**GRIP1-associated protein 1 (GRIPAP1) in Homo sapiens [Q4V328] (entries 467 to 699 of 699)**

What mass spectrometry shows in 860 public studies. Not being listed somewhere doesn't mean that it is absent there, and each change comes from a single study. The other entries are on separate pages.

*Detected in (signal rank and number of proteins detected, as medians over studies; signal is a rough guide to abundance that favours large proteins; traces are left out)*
* HCC1937 cells; no. 2500 of 4100 (1 study)
* Burkitt lymphoma tumor; no. 2700 of 4900 (1 study)
* endothelial cells; no. 2600 of 4300 (1 study)
* Huh1 cells; no. 3000 of 5900 (2 studies, 2000 to 4000)
* glioblastoma stem cells; no. 2300 of 3400 (1 study)
* K562 cells; no. 3300 of 6900 (16 studies, middle half 1400 to 3900)
* Calu-3 cells; no. 3400 of 7400 (2 studies, 3100 to 3700)
* HSB-2 cells; no. 2300 of 3300 (1 study)
* HPB-ALL cells; no. 2300 of 3200 (1 study)
* HPAF-II cells; no. 2800 of 4900 (1 study)
* BE(2)-C cells; no. 3400 of 7400 (1 study)
* H1299 cells; no. 3500 of 7500 (2 studies, 2400 to 4600)
* prostate cancer cells; no. 3700 of 8400 (2 studies, 3600 to 3800)
* SUM159PT cells; no. 3000 of 5600 (5 studies, 2000 to 3700)
* neural progenitor cells; no. 3400 of 7300 (3 studies, 1900 to 3500)
* tonsil; no. 2800 of 5000 (1 study)
* low-grade serous ovarian cancer cells; no. 2300 of 3400 (1 study)
* intermediate monocytes; no. 2600 of 4100 (1 study)
* MCF10A cells; no. 3400 of 7300 (4 studies, 2500 to 4500)
* iPSC-derived cardiac cells; no. 3300 of 6800 (1 study)
* A549-ACE2 cells (Homo sapiens with Severe acute respiratory syndrome coronavirus 2); no. 3100 of 5700 (3 studies, 1000 to 3200)
* brainstem; no. 2600 of 4000 (1 study)
* PANC-1 cells; no. 3500 of 7200 (4 studies, 1000 to 4200)
* liver sinusoidal endothelial cells; no. 3400 of 6800 (1 study)
* PeTa cells; no. 2500 of 3700 (1 study)
* A1847 cells; no. 2700 of 4400 (1 study)
* NCI-H1975 cells; no. 3600 of 7900 (1 study)
* A549-ACE2 cells (Homo sapiens with Severe acute respiratory syndrome-related coronavirus); no. 3100 of 5700 (1 study)
* KM12 cells; no. 3000 of 5500 (2 studies, 2200 to 3900)
* 293T cells (Homo sapiens with Severe acute respiratory syndrome coronavirus 2); no. 3600 of 7600 (1 study)
* low-grade serous ovarian carcinoma cell lines; no. 3000 of 5500 (1 study)
* OKF6/TERT1 cells; no. 2700 of 4100 (1 study)
* SK-N-BE(2) cells (Homo sapiens with Human alphaherpesvirus 3); no. 3100 of 5600 (1 study)
* LNCaP cells; no. 3300 of 6300 (5 studies, 1600 to 4100)
* OVCAR-3 cells; no. 3900 of 8700 (2 studies, 3400 to 4300)
* 293T cells; no. 3600 of 7600 (1 study)
* A549-ACE2 cells; no. 3100 of 5700 (3 studies, 1000 to 3200)
* D283 Med cells; no. 4100 of 9600 (1 study)
* dermal fibroblasts; no. 3200 of 5800 (7 studies, 1800 to 4400)
* breast; no. 3400 of 6600 (2 studies, 2600 to 4200)
* SU.86.86 cells; no. 3800 of 7900 (1 study)
* JHOC-5 cells; no. 3500 of 6900 (2 studies, 3100 to 3900)
* cardiac organoids; no. 3400 of 6600 (1 study)
* exocrine pancreas; no. 3300 of 5800 (2 studies, 3100 to 3400)
* liver metastasis; no. 3600 of 7000 (1 study)
* HEK293T cells (Homo sapiens with Severe acute respiratory syndrome coronavirus 2); no. 3100 of 5200 (1 study)
* iPSC-derived cardiomyocytes; no. 3400 of 6400 (4 studies, 1400 to 4800)
* CaOV3 cells; no. 3100 of 5000 (1 study)
* sperm; no. 3600 of 6800 (2 studies, 1800 to 5300)
* Huh7 xenograft tumor (Homo sapiens with Mus musculus); no. 2900 of 4400 (1 study)
* HPNE cells; no. 3100 of 4900 (1 study)
* H441 cells; no. 3800 of 7700 (2 studies, 3800 to 3900)
* left atrium; no. 3200 of 5300 (1 study)
* pluripotent stem cells; no. 3300 of 5600 (1 study)
* intestinal organoid monolayers (Homo sapiens with microbial community); no. 3500 of 6300 (1 study)
* prostate cancer organoids; no. 3700 of 7100 (1 study)
* HepAD38 cells; no. 2900 of 4400 (1 study)
* BLM cells; no. 3900 of 7700 (1 study)
* SK-MEL-2 cells; no. 3600 of 6600 (1 study)
* colorectal adenoma; no. 3200 of 5200 (2 studies, 3100 to 3300)
* UM-UC-3 cells; no. 3200 of 5200 (1 study)
* limbal epithelial stem cells; no. 2900 of 4100 (1 study)
* primary hepatocytes; no. 3300 of 5400 (2 studies, 3000 to 3500)
* umbilical vein endothelial cells; no. 3400 of 5900 (3 studies, 1600 to 4400)
* induced hepatocytes; no. 3500 of 5900 (1 study)
* oral squamous cell carcinoma; no. 3100 of 4600 (1 study)
* intestinal epithelial cell monolayers; no. 3400 of 5500 (1 study)
* HFF-1 cells (Homo sapiens with Human betaherpesvirus 5); no. 3300 of 5100 (1 study)
* OVSAHO cells; no. 3200 of 5000 (1 study)
* thoracic aorta; no. 3800 of 6800 (1 study)
* OV81.2 cells; no. 3900 of 7200 (1 study)
* SK-MEL-239 cells; no. 3200 of 4700 (1 study)
* NCI-H2030 cells; no. 3700 of 6200 (1 study)
* LPS141 cells; no. 3900 of 6600 (1 study)
* OV231 cells; no. 4100 of 7200 (1 study)
* articular chondrocytes; no. 4100 of 7200 (1 study)
* IMR-90 cells; no. 4200 of 7500 (1 study)
* skin tumor; no. 3900 of 6500 (1 study)
* fibroblasts (Homo sapiens with Human betaherpesvirus 5); no. 4100 of 6900 (1 study)
* lung tumor; no. 4000 of 6600 (3 studies, 1100 to 4100)
* trophectoderm-like cells; no. 4700 of 8600 (1 study)
* iPSC-derived endothelial cells; no. 4200 of 6700 (1 study)
* myocardium; no. 4000 of 6000 (1 study)
* GP2d cells; no. 4100 of 6200 (1 study)
* hepatic stellate cells; no. 4200 of 6400 (1 study)
* DKFZ-BT66 cells; no. 4000 of 5700 (1 study)
* jejunal enterocytes; no. 4200 of 6200 (1 study)
* NCI-H292 cells; no. 4200 of 6000 (1 study)

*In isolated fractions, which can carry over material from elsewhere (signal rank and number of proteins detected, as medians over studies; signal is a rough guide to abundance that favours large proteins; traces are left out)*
* brain, sarkosyl-insoluble fraction; no. 78 of 2500 (1 study)
* angular gyrus, sarkosyl-insoluble fraction; no. 390 of 7500 (1 study)
* cerebral cortex, insoluble fraction; no. 180 of 1200 (1 study)
* fibroblasts, cytosol (Homo sapiens with Murine respirovirus); no. 460 of 5900 (1 study)
* fibroblasts, cytosol; no. 480 of 6100 (1 study)
* cerebral cortex, synaptoneurosomes; no. 490 of 5400 (1 study)
* Huh7 cells, cytoplasm; no. 510 of 5700 (1 study)
* retinal pigment epithelium, mitochondria-enriched fraction; no. 480 of 4100 (1 study)
* frontal cortex, sarkosyl-insoluble fraction; no. 350 of 2100 (1 study)
* iPSC-derived astrocytes, culture medium; no. 580 of 3100 (1 study)
* iPSC-derived cortical neurons, insoluble fraction; no. 720 of 3200 (1 study)
* fetal cortex cerebroids, soluble ECM fraction; no. 690 of 2800 (1 study)
* iPSC-derived motor neurons, synaptosomes; no. 840 of 3300 (1 study)
* hippocampus, RIPA buffer extract; no. 960 of 4200 (1 study)
* LS1034 cells, culture medium; no. 1200 of 5700 (1 study)
* spinal cord, synaptoneurosomes; no. 1200 of 5500 (1 study)
* HBEC34-KT cells, culture medium; no. 1200 of 5000 (1 study)
* cerebral cortex, microvessels; no. 1800 of 6100 (1 study)
* fibroblasts, organelles (Homo sapiens with Murine respirovirus); no. 1900 of 6700 (1 study)

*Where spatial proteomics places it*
* cytosol (UniProt gives early endosome membrane and recycling endosome membrane); U2OS cells, HEK293 cells, SGBS preadipocytes, THP-1 cells, A549 cells
* cytosol, including cytoskeleton (UniProt gives early endosome membrane and recycling endosome membrane); HCC827 cells, MCF7 cells, NCI-H322 cells

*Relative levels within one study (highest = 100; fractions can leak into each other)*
* haematopoietic and lymphoid cancer cell lines 100, prostate cancer cell lines 72, large intestine cancer cell lines 65, thyroid cancer cells 64, down to biliary tract cancer cell lines 29
* T47D cells 100, SUM149PT cells 95, MDA-MB-157 cells 90, MCF7 cells 83, down to CAL-51 cells 48
* Mono-Mac-6 cells 100, MM6 cells 86, MM1 cells 83, SIG-M5 cells 76, down to HL-60 cells 31
* TT cells 100, COR-L24 cells 94, KYSE-270 cells 30, SU.86.86 cells 9
* Jurkat cells 100, SK-N-AS cells 99, HEK293T cells 65, CAL-33 cells 48
* Huh7 cells 100, SNU-387 cells 74, HLF cells 50, PLC/PRF/5 cells 45, down to HuH-1 cells 29
* MCF7 cells 100, Jurkat cells 83, A431 cells 77, K562 cells 59, down to BLM cells 28
* HPAC cells 100, PANC-1 cells 62, MIA PaCa-2 cells 33, SW1990 cells 32, down to AsPC-1 cells 19
* GAMG cells 100, RKO cells 100, A549 cells 98, U2OS cells 90, down to K562 cells 13
* Huh7 cells 100, SNU-387 cells 73, HLF cells 50, PH5CH-LTm cells 47, down to HuH-1 cells 29
* fractions of neural stem cells: cytosol 100, whole 83, nucleus 36
* MDA-MB-231 cells mitochondria 100, MCF-12F cells mitochondria 22, T47D cells mitochondria 15

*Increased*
* SARS-CoV-2 infection vs mock, in primary human brain astrocytes cultured from healthy cortical tissue: 1.8-fold (n=3)
* 24 h after induction vs uninduced, both DMSO vehicle, in chromatin fraction of human BLaER1 cells: 2-fold (n=3)
* BT-549 triple-negative breast cancer cells vs non-tumorigenic MCF-10A cells, in human BT-549 breast cancer cells vs human MCF-10A breast epithelial cells: 2.9-fold (n=9)
* SARS-CoV-2 infection (24 h) vs mock, in human Calu-3 cells: 1.5-fold (n=3)
* day 70 vs day 0 of differentiation, in human cerebral organoids derived from stem cells: 1.5-fold (n=4)
* cortical organoids (IDMA medium) vs undifferentiated iPSCs, in 10-week cortical organoids differentiated from human induced pluripotent stem cells vs human induced pluripotent stem cells (UCLiOO017-A-1 line): 1.7-fold (n=3)
* conversion into adipocyte-like cells vs non-converted fibroblasts, in normal human dermal fibroblasts cultured in vitro: 2.4-fold (n=6)
* 14 days of differentiation (PBS) vs undifferentiated, in human neural stem cells differentiated in culture for 14 days vs human neural stem cells in culture: 1.8-fold (n=3)
* 5 µM FRB44 vs untreated, in patient-derived GNS166 glioma stem cells cultured as adherent neural stem cell cultures: 1.7-fold (n=4)
* 5 µM FRB56 vs untreated, in patient-derived GNS166 glioma stem cells cultured as adherent neural stem cell cultures: 1.9-fold (n=4)
* CSC-enriched spheroids in serum-free 3D culture vs adherent parental cells in serum-containing medium, in human HCT116 colorectal cancer cells: 38-fold (n=3)
* ATP5F1B knockout vs wild type, in human HEK293 cells: 1.6-fold (n=3)
* SDHA knockout vs control, in human HEK293 cells: 1.5-fold (n=3)
* IQGAP1 knockout vs parental, in human HFE145 gastric epithelial cells: 2.3-fold (n=4)
* day 7 vs day 0 of differentiation, in human imBMEP-A immortalized bone marrow erythroid progenitor cells: 6.7-fold (n=8)
* replicative senescent vs proliferative, in NP-40-insoluble fraction of human IMR90 lung fibroblasts: 1.8-fold (n=4)
* Ngn2-induced neurons (18 days) vs hiPSCs, in human hiPSC-derived Ngn2-induced neurons vs human hiPSCs: 1.7-fold (n=2)
* day 6 vs day 0 of neuronal differentiation, in H9 human embryonic stem cells differentiating into induced neurons by NGN2 induction: 1.5-fold (n=2)
* day 8 vs day 0 of neuronal differentiation, in H9 human embryonic stem cells differentiating into induced neurons by NGN2 induction: 1.9-fold (n=2)
* day 10 vs day 0 of neuronal differentiation, in H9 human embryonic stem cells differentiating into induced neurons by NGN2 induction: 2-fold (n=2)
* day 12 vs day 0 of neuronal differentiation, in H9 human embryonic stem cells differentiating into induced neurons by NGN2 induction: 2-fold (n=2)
* 9 days of differentiation vs undifferentiated iPSCs, in human iPSC-derived NGN2-induced glial-free excitatory neurons (igNeurons) differentiated from iPSCs: 2.8-fold (n=3)
* day 40 neurons vs undifferentiated iPSCs, in human iPSC-derived NGN2-induced glial-free excitatory neurons (igNeurons) differentiated from iPSCs: 2.1-fold (n=3)
* day 7 of neuronal induction vs undifferentiated iPSCs, in human iPSC-derived cells carrying doxycycline-inducible NGN2, cultured feeder-free: 2.9-fold (n=3)
* day 14 of neuronal induction vs undifferentiated iPSCs, in human iPSC-derived cells carrying doxycycline-inducible NGN2, cultured feeder-free: 2.7-fold (n=3)
* iPSC 201B7 vs parental dermal fibroblasts, in human induced pluripotent stem cells 201B7 vs human dermal fibroblasts HDF1388 in culture: 3.9-fold (n=3)
* day 7 of neuronal differentiation vs undifferentiated iPSCs, in human KOLF2.1J iPSCs differentiated into neurons in culture: 1.8-fold (n=5)
* day 10 of neuronal differentiation vs undifferentiated iPSCs, in human KOLF2.1J iPSCs differentiated into neurons in culture: 2.8-fold (n=5)
* day 14 of neuronal differentiation vs undifferentiated iPSCs, in human KOLF2.1J iPSCs differentiated into neurons in culture: 2.7-fold (n=5)
* day 21 of neuronal differentiation vs undifferentiated iPSCs, in human KOLF2.1J iPSCs differentiated into neurons in culture: 2.7-fold (n=5)
* day 28 of neuronal differentiation vs undifferentiated iPSCs, in human KOLF2.1J iPSCs differentiated into neurons in culture: 2.8-fold (n=5)
* differentiation day 4 (96 h) vs proliferating myoblasts (day -1), in immortalized human KM155C25 skeletal muscle satellite cells: 1.4-fold (n=3)
* hepatocellular carcinoma tumor vs adjacent non-tumor tissue, in liver tissue from patients with hepatocellular carcinoma: 1.9-fold (n=124)
* 10 nM R1881 vs ethanol vehicle, in human LNCaP cells grown in charcoal-stripped serum medium: 1.9-fold (n=3)
* day 15 of differentiation vs day 0, wild type, in human LUHMES cells differentiated towards neurons in culture: 12-fold (n=3)
* long-term estrogen-deprived (LTED) cells in their own estrogen-free medium vs parental cells in normal medium, in human MCF7 breast cancer cells: 1.6-fold (n=3)
* MDA-MB-231 triple-negative breast cancer cells vs non-tumorigenic MCF-10A cells, in human MDA-MB-231 breast cancer cells vs human MCF-10A breast epithelial cells: 3.2-fold (n=9)
* radioresistant vs parental (radiosensitive), in human MDA-MB-231 triple-negative breast cancer cells: 1.6-fold (n=3)
* M1 polarization (LPS + IFN-gamma) vs M2 polarization (IL-4 + IL-13), in in vitro polarized macrophages derived from blood monocytes of healthy donors: 1.6-fold (n=3)
* IFN-γ (48 h) vs no IFN-γ, both with negative control siRNA, in human NCI-H1944 lung adenocarcinoma cells: 1.3-fold (n=3)
* METTL1 knockout vs control, in human prostate cancer cell line clones edited with CRISPR-Cas9: 3.7-fold (n=8)
* day 8 vs day 0 of neuronal induction, 2D culture, in human ReNcell neural stem cells differentiated into neurons: 1.4-fold (n=2)
* differentiated vs undifferentiated, wild type, in human SH-SY5Y neuroblastoma cells: 2.7-fold (n=3)
* MZ1-resistant vs parental, in human SUM159 breast cancer cells: 2-fold (n=4)
* 1 mM glyoxal (48 h) vs untreated, in primary human umbilical vein endothelial cells (HUVEC): 1.7-fold (n=4)

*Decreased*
* EBV infection (4 days) vs uninfected, in primary B cells isolated from human peripheral blood and cultured: 1.5-fold (n=3)
* EBV infection (7 days) vs uninfected, in primary B cells isolated from human peripheral blood and cultured: 1.4-fold (n=3)
* EBV infection (14 days) vs uninfected, in primary B cells isolated from human peripheral blood and cultured: 1.4-fold (n=3)
* EBV infection (28 days) vs uninfected, in primary B cells isolated from human peripheral blood and cultured: 1.4-fold (n=3)
* BRG1 knockout after 8 months vs early time point, in human HCT116 colorectal cancer cells: 1.3-fold (n=2)
* indisulam (24 h) vs DMSO, in human HCT116 cells: 1.5-fold (n=6)
* AAV5 triple transfection (72 h) vs mock transfection, in human FreeStyle 293-F (HEK293) suspension cells: 1.6-fold (n=3)
* MG132 vs DMSO in complete medium, in human HEK293T cells: 1.7-fold (n=4)
* MG132 vs DMSO in cysteine-free medium, in human HEK293T cells: 2.3-fold (n=4)
* day 60 vs day 5 of maturation, cTnC D65A mutant, in human iPSC-derived cardiomyocytes: 2-fold (n=3)
* day 7 of differentiation vs day 0 iPSCs, in human Ff-I01 iPSCs differentiated into hepatocyte-like cells in 2D culture: 1.8-fold (n=3)
* day 9 of differentiation vs day 0 iPSCs, in human Ff-I01 iPSCs differentiated into hepatocyte-like cells in 2D culture: 1.5-fold (n=3)
* day 11 of differentiation vs day 0 iPSCs, in human Ff-I01 iPSCs differentiated into hepatocyte-like cells in 2D culture: 1.5-fold (n=3)
* day 13 of differentiation vs day 0 iPSCs, in human Ff-I01 iPSCs differentiated into hepatocyte-like cells in 2D culture: 1.5-fold (n=3)
* day 21 of differentiation vs day 0 iPSCs, in human Ff-I01 iPSCs differentiated into hepatocyte-like cells in 2D culture: 1.4-fold (n=3)
* imatinib-resistant ImR vs parental K562, both drug-free, in human K562 chronic myeloid leukemia cells and their imatinib-resistant derivative ImR: 1.4-fold (n=4)
* long-term zinc treatment vs untreated, in human PC-3 prostate cancer cells: 4-fold (n=3)

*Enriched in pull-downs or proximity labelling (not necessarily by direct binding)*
* mycBirA*-Rab11a vs mycBirA* alone, in streptavidin pull-downs from human A2780 ovarian cancer cells expressing mycBirA*: quantified only in Rab11a (n=4)
* mycBirA*-Rab25 vs mycBirA* alone, in streptavidin pull-downs from human A2780 ovarian cancer cells expressing mycBirA*: quantified only in Rab25 (n=4)
* TurboID-CFTR WT pull-down vs non-transfected cells, in streptavidin pull-downs of biotinylated proteins from human HEK293 cells: quantified only in TurboID-CFTR WT (n=4)
* organic solvent extraction of cross-linked nucleic acid-protein complexes vs total cell lysate, in human 293T cells: 5-fold (n=3)
* miniTurbo-CSNK1G1 (30 min biotin) vs miniTurbo-V5 alone (60 min biotin), in streptavidin pull-downs from human HEK293T cells: quantified only in CK1γ1 bait (n=3)
* miniTurbo-CSNK1G3 (30 min biotin) vs miniTurbo-V5 alone (60 min biotin), in streptavidin pull-downs from human HEK293T cells: quantified only in CK1γ3 bait (n=3)
* APEX2-HspB2 with equimolar HspB3 vs APEX2-NLS control, in streptavidin pull-downs of biotinylated proteins from human HEK293T cells: 2.5-fold (n=2)
* Kv1.3-TurboID fusion pull-down vs non-TurboID control pull-down, in streptavidin pull-downs of biotinylated proteins from human Jurkat T cells: quantified only in Kv1.3-TurboID (n=3)
* mouse anti-ITM2B pull-down vs mouse IgG control, in anti-ITM2B immunoprecipitates from post-mortem human retina: 15-fold (n=3, technical repeats)
* ARID1A antibody pull-down vs IgG control, in anti-ARID1A co-immunoprecipitations from human UROtsa urothelial cells: 4.4-fold (n=3)

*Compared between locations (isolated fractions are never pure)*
* nucleus vs cytosol, resting cells, in Homo sapiens CD4+ T cells: 3.5-fold lower (n=3)
* membrane/organelle fraction vs cytosol, resting cells, in Homo sapiens CD4+ T cells: 2.1-fold lower (n=3)
* foreskin fibroblasts vs HS980 embryonic stem cells, in Homo sapiens: 1.4-fold lower (n=3)
* nuclear fraction vs cytoplasmic fraction, in Homo sapiens HEK293F cells: 1.8-fold lower (n=4)
* microsomes vs cell lysate, in human HEK293T cells expressing cleavable epitope-tagged REEP5: 1.6-fold lower (n=3)
* microsomes vs cell lysate, in human HEK293T cells expressing cleavable epitope-tagged SEC61b: 1.5-fold lower (n=3)
* Huh-7 Lunet hepatoma cells vs HEK293 cells, in Homo sapiens: 3.7-fold higher (n=4)
* hiPS cells vs HEK293 cells, both carrying inducible KRAB-dCas9, in Homo sapiens: 3.9-fold higher (n=3)
* neurites vs somata, wild-type ZNF804A, in Homo sapiens iPSC-derived cortical neurons: 1.7-fold higher (n=5)
* nucleus vs whole cell input, in human neural stem cells: 2.2-fold lower (n=4)
* nucleus vs cytosol, in human neural stem cells: 2.6-fold lower (n=4)
* hSYN1::dTomato+ neurons vs SOX2::EGFP+ progenitors at day 40, in Homo sapiens: 1.4-fold higher (n=3)
* hSYN1::dTomato+ neurons vs SOX2::EGFP+ progenitors at day 60, in Homo sapiens: 1.4-fold higher (n=3)
* islets vs exocrine tissue, non-pregnant, in Homo sapiens: 1.5-fold higher (n=6)
* RKO cells vs iPSCs, in Homo sapiens: 1.7-fold lower (n=3)

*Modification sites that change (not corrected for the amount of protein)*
* K590 acetylation (Q4V328): HDAC3 knockout with catalytically inactive HDAC3 vs wild type, in human HAP1 cells: 1.3-fold lower (n=3)
* S241 phosphorylation (Q4V328): 30 min anti-IgM stimulation vs unstimulated, both with DMSO solvent, in human BL-2 Burkitt lymphoma cells: 2-fold higher (n=2)
* S318 phosphorylation (Q4V328): CRP-XL (10 µg/ml, 5 min) vs resting, in washed blood platelets from healthy adult volunteers: 3.5-fold higher (n=5)
* S655 phosphorylation (Q4V328): CRP-XL (10 µg/ml, 5 min) vs resting, in washed blood platelets from healthy adult volunteers: 8.7-fold higher (n=5)
* S655 phosphorylation (Q4V328): 10% serum (10 min) vs untreated, in human cardiac myocytes (HCM) in culture: 2.9-fold higher (n=4)
* S655 phosphorylation (Q4V328): MRTX1257 (24 h) vs DMSO, in human MIA PaCa-2 pancreatic cancer cells: 2-fold lower (n=4)
* S655 phosphorylation (Q4V328): 10% serum (10 min) vs untreated, in human ML-1 cells: 1.7-fold higher (n=4)
* S655 phosphorylation (Q4V328): okadaic acid vs untreated, in human retinal pigment epithelial cells: 1.5-fold higher (n=3)
* S655 phosphorylation (Q4V328): insulin (10 nM, 15 min) vs unstimulated, in human SH-SY5Y neuroblastoma cells, serum-starved for 4 h: 1.9-fold higher (n=5)
* S664 phosphorylation (Q4V328): CRP-XL (10 µg/ml, 5 min) vs resting, in washed blood platelets from healthy adult volunteers: 2.2-fold lower (n=5)
* S665 phosphorylation (Q4V328): doxycycline-induced KRAS G12D vs vehicle, in human iPSC-derived alveolar epithelial type 2 cells carrying doxycycline-inducible KRAS G12D: 1.5-fold lower (n=4)
* S666 phosphorylation (Q4V328): 30 min anti-IgM stimulation vs unstimulated, both with DMSO solvent, in human BL-2 Burkitt lymphoma cells: 1.7-fold lower (n=2)
* S666 phosphorylation (Q4V328): 10% serum (10 min) vs untreated, in human BT-474 cells: 1.6-fold lower (n=4)
* S666 phosphorylation (Q4V328): 10% serum (10 min) vs untreated, in human cardiac myocytes (HCM) in culture: 1.9-fold lower (n=4)
* S666 phosphorylation (Q4V328): 10% serum (10 min) vs untreated, in human ML-1 cells: 1.9-fold lower (n=4)
* S669 phosphorylation (Q4V328): cisplatin for 24 h vs untreated, V5-CT45 cells, in human OVCAR5 ovarian cancer cells: 2.9-fold higher (n=4)
* S688 phosphorylation (Q4V328): SARS-CoV-2 infection (24 h) vs mock, in human A549-ACE2 cells: 3.5-fold lower (n=3)
* S688 phosphorylation (Q4V328): activation for 18 h vs unstimulated, in human Jurkat T cells: 2-fold lower (n=3)
* S688 phosphorylation (Q4V328): 10 µM L41 (72 h) vs untreated, in human U251 glioblastoma cells: 2.6-fold lower (n=4)
* S688 phosphorylation (Q4V328): 10 µM ALGERNON (72 h) vs untreated, in human U251 glioblastoma cells: 2-fold lower (n=4)
* S692 phosphorylation (Q4V328): CRP-XL (10 µg/ml, 5 min) vs resting, in washed blood platelets from healthy adult volunteers: 2.3-fold higher (n=5)
* S692 phosphorylation (Q4V328): DYRK1A(WT)-SFB overexpression vs parental, in human RPE-1 retinal pigment epithelial cells: 1.9-fold higher (n=4)
* S692 phosphorylation (Q4V328): kinase-dead DYRK1A(K188R)-SFB vs wild-type DYRK1A-SFB overexpression, in human RPE-1 retinal pigment epithelial cells: 1.9-fold lower (n=4)
* S692 phosphorylation (Q4V328): 2 µM rosiglitazone vs solvent control, in differentiated human SGBS adipocytes at day 12: 1.9-fold higher (n=4)
* S747 phosphorylation (Q4V328): 10% serum (10 min) vs untreated, in human BT-474 cells: 17-fold higher (n=4)